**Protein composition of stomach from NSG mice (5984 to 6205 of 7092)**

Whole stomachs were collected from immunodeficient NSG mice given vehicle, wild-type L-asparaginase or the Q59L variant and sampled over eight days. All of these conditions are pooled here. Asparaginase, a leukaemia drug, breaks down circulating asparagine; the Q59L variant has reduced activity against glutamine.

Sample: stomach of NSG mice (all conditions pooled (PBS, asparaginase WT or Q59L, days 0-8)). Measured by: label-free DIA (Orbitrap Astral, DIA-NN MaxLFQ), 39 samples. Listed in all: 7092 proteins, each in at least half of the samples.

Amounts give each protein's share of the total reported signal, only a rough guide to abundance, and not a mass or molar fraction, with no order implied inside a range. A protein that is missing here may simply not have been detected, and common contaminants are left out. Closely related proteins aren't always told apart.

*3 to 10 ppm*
Abcd4 (Lysosomal cobalamin transporter ABCD4) [O89016]; Adgre1 (Adhesion G protein-coupled receptor E1) [Q61549]; Aloxe3 (Hydroperoxide isomerase ALOXE3) [Q9WV07]; Als2 (Alsin) [Q920R0]; Ankrd10 (Ankyrin repeat domain-containing protein 10) [Q99LW0]; Ankrd27 (Ankyrin repeat domain-containing protein 27) [Q3UMR0]; Ankrd28 (Serine/threonine-protein phosphatase 6 regulatory ankyrin repeat subunit A) [Q505D1]; Ankrd49 (Ankyrin repeat domain-containing protein 49) [Q8VE42]; Ap4s1 (AP-4 complex subunit sigma-1) [Q9WVL1]; Apbb1ip (Amyloid beta A4 precursor protein-binding family B member 1-interacting protein) [Q8R5A3]; Apoc3 (Apolipoprotein C-III) [P33622]; Arap2 (Arf-GAP with Rho-GAP domain, ANK repeat and PH domain-containing protein 2) [Q8BZ05]; Arfrp1 (ADP-ribosylation factor-related protein 1) [Q8BXL7]; Arhgap25 (Rho GTPase-activating protein 25) [Q8BYW1]; Arhgef28 (Rho guanine nucleotide exchange factor 28) [P97433]; Asah2 (Neutral ceramidase) [Q9JHE3]; Atg101 (Autophagy-related protein 101) [Q9D8Z6]; Atn1 (Atrophin-1) [O35126]; Atp8a2 (Phospholipid-transporting ATPase IB) [P98200]; B3GNT2 (N-acetyllactosaminide beta-1,3-N-acetylglucosaminyltransferase 2) [Q9Z222]; Bhlha15 (Class A basic helix-loop-helix protein 15) [Q9QYC3]; Bloc1s3 (Biogenesis of lysosome-related organelles complex 1 subunit 3) [Q5U5M8]; Bsn (Protein bassoon) [O88737]; C1qc (Complement C1q subcomponent subunit C) [Q02105]; C6 (Complement component C6) [E9Q6D8]; Cacna2d2 (Voltage-dependent calcium channel subunit alpha-2/delta-2) [Q6PHS9]; Cacnb2 (Voltage-dependent L-type calcium channel subunit beta-2) [Q8CC27]; Camk1d (Calcium/calmodulin-dependent protein kinase type 1D) [Q8BW96]; Ccdc68 (Coiled-coil domain-containing protein 68) [Q8BVC4].
Ccdc88a (Girdin) [Q5SNZ0]; Ccnt1 (Cyclin-T1) [Q9QWV9]; Cd300ld3 (CMRF35-like molecule 3) [Q6SJQ5]; Cdc34 (Ubiquitin-conjugating enzyme E2 R1) [Q8CFI2]; Cdkn2c (Cyclin-dependent kinase 4 inhibitor C) [Q60772]; Celsr3 (Cadherin EGF LAG seven-pass G-type receptor 3) [Q91ZI0]; Cend1 (Cell cycle exit and neuronal differentiation protein 1) [Q9JKC6]; Cep43 (Centrosomal protein 43) [Q66JX5]; Cmah (Cytidine monophosphate-N-acetylneuraminic acid hydroxylase) [Q61419]; Cnot2 (CCR4-NOT transcription complex subunit 2) [Q8C5L3]; Crtc2 (CREB-regulated transcription coactivator 2) [Q3U182]; Ctc1 (CST complex subunit CTC1) [Q5SUQ9]; Ctrc (Chymotrypsin-C) [Q3SYP2]; Cwc22 (Pre-mRNA-splicing factor CWC22 homolog) [Q8C5N3]; Dbr1 (Lariat debranching enzyme) [Q923B1]; Dclk2 (Serine/threonine-protein kinase DCLK2) [Q6PGN3]; Dhx57 (Putative ATP-dependent RNA helicase DHX57) [Q6P5D3]; Dicer1 (Endoribonuclease Dicer) [Q8R418]; Dnajb14 (DnaJ homolog subfamily B member 14) [Q149L6]; Dnajc17 (DnaJ homolog subfamily C member 17) [Q91WT4]; Dph5 (Diphthine methyl ester synthase) [Q9CWQ0]; Dusp14 (Dual specificity protein phosphatase 14) [Q9JLY7]; Dusp22 (Dual specificity protein phosphatase 22) [Q99N11]; Edem2 (ER degradation-enhancing alpha-mannosidase-like protein 2) [Q8BJT9]; Eif4ebp1 (Eukaryotic translation initiation factor 4E-binding protein 1) [Q60876]; Erbb2 (Receptor tyrosine-protein kinase erbB-2) [P70424]; Ercc3 (General transcription and DNA repair factor IIH helicase/translocase subunit XPB) [P49135]; Ern2 (Serine/threonine-protein kinase/endoribonuclease IRE2) [Q9Z2E3]; Exosc7 (Exosome complex exonuclease RRP42) [Q9D0M0].
F8a1 (40-kDa huntingtin-associated protein) [Q00558]; Fam177a1 (Protein FAM177A1) [Q8BR63]; Fam234b (Protein FAM234B) [Q8BYI8]; Fam83e (Protein FAM83E) [Q80XS7]; Fastkd2 (FAST kinase domain-containing protein 2, mitochondrial) [Q922E6]; Fbn2 (Fibrillin-2) [Q61555]; Fcrl2 (Fc receptor like 2) [Q9EQY5]; Fndc1 (Fibronectin type III domain-containing protein 1) [A0A6I8MWX0]; Gba2 (Non-lysosomal glucosylceramidase) [Q69ZF3]; Gbp6 (Guanylate-binding protein 6) [A0A0G2JDV3]; Gpc6 (Glypican-6) [Q9R087]; Gprin3 (G protein-regulated inducer of neurite outgrowth 3) [Q8BWS5]; Gtf3c2 (General transcription factor 3C polypeptide 2) [Q8BL74]; Gtpbp3 (5-taurinomethyluridine-[tRNA] synthase subunit GTPB3, mitochondrial) [Q923K4]; Hapln3 (Hyaluronan and proteoglycan link protein 3) [Q80WM5]; Hdac11 (Histone deacetylase 11) [Q91WA3]; Hdac4 (Histone deacetylase 4) [Q6NZM9]; Hddc3 (Guanosine-3',5'-bis(diphosphate) 3'-pyrophosphohydrolase MESH1) [Q9D114]; Hspbap1 (HSPB1-associated protein 1) [Q8BK58]; Ifngr1 (Interferon gamma receptor 1) [P15261]; Igf1r (Insulin-like growth factor 1 receptor) [Q60751]; Igfals (Insulin-like growth factor-binding protein complex acid labile subunit) [P70389]; Il10rb (Interleukin-10 receptor subunit beta) [Q61190]; Imp3 (U3 small nucleolar ribonucleoprotein protein IMP3) [Q921Y2]; Inpp5j (Phosphatidylinositol 4,5-bisphosphate 5-phosphatase A) [P59644]; Ints14 (Integrator complex subunit 14) [Q8R3P6]; Irak1 (Interleukin-1 receptor-associated kinase 1) [Q62406]; Irak3 (Interleukin-1 receptor-associated kinase 3) [Q8K4B2]; Irs2 (Insulin receptor substrate 2) [P81122].
Kat7 (Histone acetyltransferase KAT7) [Q5SVQ0]; Kctd14 (Potassium channel tetramerisation domain containing 14) [A0A0U1RPG8]; Khnyn (Protein KHNYN) [Q80U38]; Klf5 (Krueppel-like factor 5) [Q9Z0Z7]; Klk1 (Kallikrein-1) [P15947]; Lats1 (Serine/threonine-protein kinase LATS1) [Q8BYR2]; Lipt1 (Lipoyl amidotransferase LIPT1, mitochondrial) [Q8VCM4]; Lpin3 (Phosphatidate phosphatase LPIN3) [Q99PI4]; Lrig1 (Leucine-rich repeats and immunoglobulin-like domains protein 1) [P70193]; Lrrc8e (Volume-regulated anion channel subunit LRRC8E) [Q66JT1]; Lrrk2 (Leucine-rich repeat serine/threonine-protein kinase 2) [Q5S006]; Maco1 (Macoilin) [Q7TQE6]; Mapkap1 (Target of rapamycin complex 2 subunit MAPKAP1) [Q8BKH7]; Mb21d2 (Nucleotidyltransferase MB21D2) [Q8C525]; Mblac2 (Acyl-coenzyme A thioesterase MBLAC2) [Q8BL86]; Mcc (Mutated in colorectal cancers) [G3UW40]; Med20 (Mediator of RNA polymerase II transcription subunit 20) [Q9R0X0]; Med30 (Mediator of RNA polymerase II transcription subunit 30) [Q9CQI9]; Mettl9 (Protein-L-histidine N-pros-methyltransferase) [Q9EPL4]; Mgat5 (Alpha-1,6-mannosylglycoprotein 6-beta-N-acetylglucosaminyltransferase A) [Q8R4G6]; Morc2a (ATPase MORC2A) [Q69ZX6]; Mpl (Thrombopoietin receptor) [Q08351]; Mrpl55 (Large ribosomal subunit protein mL55) [Q9CZ83]; Mxra7 (Matrix-remodeling-associated protein 7) [Q9CZH7]; Nbn (Nibrin) [Q9R207]; Ncoa1 (Nuclear receptor coactivator 1) [P70365]; Ncoa3 (Nuclear receptor coactivator 3) [O09000]; Ncs1 (Neuronal calcium sensor 1) [Q8BNY6]; Ndc1 (Nucleoporin NDC1) [Q8VCB1].
Nip7 (60S ribosome subunit biogenesis protein NIP7 homolog) [Q9CXK8]; Notch2 (Neurogenic locus notch homolog protein 2) [O35516]; Nudt13 (NAD(P)H pyrophosphatase NUDT13, mitochondrial) [Q8JZU0]; Nvl (Nuclear valosin-containing protein-like) [Q9DBY8]; Patl1 (Protein PAT1 homolog 1) [Q3TC46]; Paxbp1 (PAX3- and PAX7-binding protein 1) [P58501]; Pcsk2 (Neuroendocrine convertase 2) [P21661]; Pde8a (High affinity cAMP-specific and IBMX-insensitive 3',5'-cyclic phosphodiesterase 8A) [O88502]; Phf6 (PHD finger protein 6) [Q9D4J7]; Phf8 (Histone lysine demethylase PHF8) [Q80TJ7]; Phip (PH-interacting protein) [Q8VDD9]; Phyhip (Phytanoyl-CoA hydroxylase-interacting protein) [Q8K0S0]; Piezo1 (Piezo-type mechanosensitive ion channel component 1) [E2JF22]; Plce1 (1-phosphatidylinositol 4,5-bisphosphate phosphodiesterase epsilon-1) [Q8K4S1]; Plekhg3 (Pleckstrin homology domain-containing family G member 3) [Q4VAC9]; Plxna4 (Plexin-A4) [Q80UG2]; Poglut2 (Protein O-glucosyltransferase 2) [Q9JHP7]; Polr3c (DNA-directed RNA polymerase III subunit RPC3) [Q9D483]; Polr3f (DNA-directed RNA polymerase III subunit RPC6) [Q921X6]; Ppfia3 (Liprin-alpha-3) [P60469]; Prepl (Prolyl endopeptidase-like) [Q8C167]; Prim2 (DNA primase large subunit) [P33610]; Psd3 (PH and SEC7 domain-containing protein 3) [Q2PFD7]; Ptges3l (Putative protein PTGES3L) [Q9D9A7]; Ptpn14 (Tyrosine-protein phosphatase non-receptor type 14) [Q62130]; Ptpn21 (Tyrosine-protein phosphatase non-receptor type 21) [Q62136]; Ptprs (Receptor-type tyrosine-protein phosphatase S) [B0V2N1]; Ptx3 (Pentraxin-related protein PTX3) [P48759]; Q9CRC3 (UPF0235 protein C15orf40 homolog).
Rab17 (Ras-related protein Rab-17) [P35292]; Rab29 (Ras-related protein Rab-7L1) [Q91YQ1]; Rasal2 (RAS protein activator like 2) [E9PW37]; Rassf2 (Ras association domain-containing protein 2) [Q8BMS9]; Rbpj (Recombining binding protein suppressor of hairless) [P31266]; Rexo4 (RNA exonuclease 4) [Q6PAQ4]; Rgl3 (Ral guanine nucleotide dissociation stimulator-like 3) [Q3UYI5]; Rimoc1 (RAB7A-interacting MON1-CCZ1 complex subunit 1) [Q8BR90]; Rnf170 (E3 ubiquitin-protein ligase RNF170) [Q8CBG9]; Rprd1a (Regulation of nuclear pre-mRNA domain-containing protein 1A) [Q8VDS4]; Rps19bp1 (Active regulator of SIRT1) [Q8C6B9]; Rps6ka4 (Ribosomal protein S6 kinase alpha-4) [Q9Z2B9]; Rpusd3 (Mitochondrial mRNA pseudouridine synthase Rpusd3) [Q14AI6]; Rrp8 (Ribosomal RNA-processing protein 8) [Q9DB85]; S100b (Protein S100-B) [P50114]; Saal1 (Protein SAAL1) [Q9D2C2]; Scai (Protein SCAI) [Q8C8N2]; Scarf2 (Scavenger receptor class F member 2) [P59222]; Serpina7 (Thyroxine-binding globulin) [P61939]; Setd1a (Histone-lysine N-methyltransferase SETD1A) [E9PYH6]; Sike1 (Suppressor of IKBKE 1) [Q9CPR7]; Slc15a1 (Solute carrier family 15 member 1) [Q9JIP7]; Slc22a23 (Solute carrier family 22 member 23) [Q3UHH2]; Slc25a17 (Peroxisomal membrane protein PMP34) [O70579]; Slc25a25 (Mitochondrial adenyl nucleotide antiporter SLC25A25) [A2ASZ8]; Slc25a36 (Solute carrier family 25 member 36) [Q922G0]; Slc27a2 (Long-chain fatty acid transport protein 2) [O35488]; Slc4a1ap (Solute carrier family 4 (anion exchanger), member 1, adaptor protein) [E9PX68]; Slc7a6os (Probable RNA polymerase II nuclear localization protein SLC7A6OS) [Q7TPE5].
Slc9b2 (Sodium/hydrogen exchanger 9B2) [Q5BKR2]; Smad3 (Mothers against decapentaplegic homolog 3) [Q8BUN5]; Smarcad1 (SWI/SNF-related matrix-associated actin-dependent regulator of chromatin subfamily A containing DEAD/H box 1) [Q04692]; Smarcd1 (SWI/SNF-related matrix-associated actin-dependent regulator of chromatin subfamily D member 1) [Q61466]; Smc5 (Structural maintenance of chromosomes protein 5) [Q8CG46]; Smim12 (Small integral membrane protein 12) [Q78RX3]; Smpdl3b (Acid sphingomyelinase-like phosphodiesterase 3b) [P58242]; Spen (Msx2-interacting protein) [Q62504]; Spin1 (Spindlin-1) [Q61142]; Srcin1 (SRC kinase signaling inhibitor 1) [Q9QWI6]; Surf6 (Surfeit locus protein 6) [P70279]; Sv2c (Synaptic vesicle glycoprotein 2C) [Q69ZS6]; Synj2 (Synaptojanin-2) [Q9D2G5]; Tanc2 (Protein TANC2) [A2A690]; Tbc1d22a (TBC1 domain family member 22A) [Q8R5A6]; Tcp11l2 (T-complex protein 11-like protein 2) [Q8K1H7]; Tgfbr2 (TGF-beta receptor type-2) [Q62312]; Thsd4 (Thrombospondin type-1 domain-containing protein 4) [Q3UTY6]; Tmem131 (Transmembrane protein 131) [O70472]; Tmem30a (Cell cycle control protein 50A) [Q8VEK0]; Tmem30b (Cell cycle control protein 50B) [Q8BHG3]; Tmem79 (Transmembrane protein 79) [Q9D709]; Tox4 (TOX high mobility group box family member 4) [Q8BU11]; Trim26 (Tripartite motif-containing protein 26) [Q99PN3]; Trio (Triple functional domain protein) [Q0KL02]; Tspyl1 (Testis-specific Y-encoded-like protein 1) [O88852]; Tstd3 (Thiosulfate sulfurtransferase/rhodanese-like domain-containing protein 3) [Q9D0B5]; Ttc28 (Tetratricopeptide repeat protein 28) [Q80XJ3]; Ttl (Tubulin--tyrosine ligase) [P38585].
Tubgcp4 (Gamma-tubulin complex component 4) [Q9D4F8]; Tyms (Thymidylate synthase) [P07607]; Ugt1a1 (UDP-glucuronosyltransferase 1A1) [Q63886]; Ulk3 (Serine/threonine-protein kinase ULK3) [Q3U3Q1]; Unc13a (Protein unc-13 homolog A) [Q4KUS2]; Unc13b (Protein unc-13 homolog B) [Q9Z1N9]; Urb1 (Nucleolar pre-ribosomal-associated protein 1) [Q571H0]; Urgcp (Up-regulator of cell proliferation) [Q5NCI0]; Usp11 (Ubiquitin carboxyl-terminal hydrolase 11) [Q99K46]; Usp16 (Ubiquitin carboxyl-terminal hydrolase 16) [Q99LG0]; Utp4 (U3 small nucleolar RNA-associated protein 4 homolog) [Q8R2N2]; Vav1 (Proto-oncogene vav) [P27870]; Vcpkmt (Protein N-lysine methyltransferase METTL21D) [Q8C436]; Wac (WW domain-containing adapter protein with coiled-coil) [Q924H7]; Yrdc (Threonylcarbamoyl-AMP synthase) [Q3U5F4]; Zdhhc3 (Palmitoyltransferase ZDHHC3) [Q8R173]; Zfyve21 (Zinc finger FYVE domain-containing protein 21) [Q8VCM3]; Zfyve26 (Zinc finger FYVE domain-containing protein 26) [Q5DU37]; Znf687 (Zinc finger protein 687) [Q9D2D7].